Title: Arabidopsis thaliana Chloroplast processing peptidase (PLSP1) [Q8H0W1]

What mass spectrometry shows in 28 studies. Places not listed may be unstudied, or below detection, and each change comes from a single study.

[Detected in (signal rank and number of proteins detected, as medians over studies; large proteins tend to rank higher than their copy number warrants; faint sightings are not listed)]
- seed [no. 2000 of 7800 (1 study)]
- leaf epidermis [no. 1700 of 3700 (1 study)]
- leaf [no. 1700 of 3100 (3 studies, 1000 to 1800)]
- seedling [no. 2300 of 4700 (9 studies, middle half 2000 to 2900)]
- whole plant [no. 2300 of 4500 (4 studies, 2100 to 3200)]
- rosette [no. 2500 of 4600 (2 studies, 2000 to 3000)]
- shoot [no. 2600 of 4400 (5 studies, 1400 to 4200)]

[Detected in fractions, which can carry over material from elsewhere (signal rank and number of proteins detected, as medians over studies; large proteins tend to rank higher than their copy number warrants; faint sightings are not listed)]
- shoot, thylakoids [no. 240 of 2600 (1 study)]
- leaf, thylakoid membranes [no. 300 of 1100 (1 study)]

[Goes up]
- whole seedlings of Arabidopsis thaliana Col-0 grown 3 days in the dark; 24 h white light vs 0 h (etiolated): 4.4-fold (n=3)
- whole seedlings of Arabidopsis thaliana Col-0 grown 3 days in the dark; 72 h white light vs 0 h (etiolated): 6.7-fold (n=3)
- whole seedlings of Arabidopsis thaliana Col-0 grown 3 days in the dark; 96 h white light vs 0 h (etiolated): 6.6-fold (n=3)

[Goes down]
- rosette leaves of 7-week-old Arabidopsis thaliana Col-0 plants grown in short days; gnat7 knockout vs wild type: 2.3-fold (n=4)
- Arabidopsis thaliana Col-0 plants; nitrogen starvation vs control with nitrogen: 2.9-fold (n=4)